## daf-16 (Forkhead box protein O), Caenorhabditis elegans [O16850]

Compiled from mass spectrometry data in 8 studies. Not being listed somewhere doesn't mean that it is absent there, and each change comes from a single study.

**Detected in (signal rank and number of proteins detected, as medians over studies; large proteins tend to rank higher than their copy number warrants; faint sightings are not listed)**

• whole animal  rank 2600 of 4300 (1 study)
• young adult  rank 3300 of 5400 (1 study)
• whole organism  rank 3100 of 4800 (2 studies, 3100 to 3200)

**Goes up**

• ufd-3 mutant vs wild type, in whole Caenorhabditis elegans worms: 2.5× (n=3)

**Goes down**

• added Sip1 vs no added chaperone, in insoluble fraction of lysate from non-synchronized hsp-17 deletion Caenorhabditis elegans heated at 37 °C: 3.3× (n=4)
• cisplatin (300 ug/ml, 6 h) vs untreated, in 1-day-old adult Caenorhabditis elegans wild-type worms: 1.4× (n=4)

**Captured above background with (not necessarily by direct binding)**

• DAF-16::TurboID pull-down vs control line pull-down, wild-type background, in streptavidin pull-downs of biotinylated proteins from whole Caenorhabditis elegans animals: 1100× (n=3)
• DAF-16::TurboID pull-down in daf-2(e1370) vs control line pull-down, in streptavidin pull-downs of biotinylated proteins from whole Caenorhabditis elegans animals: 970× (n=3)
• TurboID::NPP-14 pull-down vs TurboID::PIE-1 3'UTR control, in TurboID proximity-labelling pull-downs from adult Caenorhabditis elegans: 11× (n=3)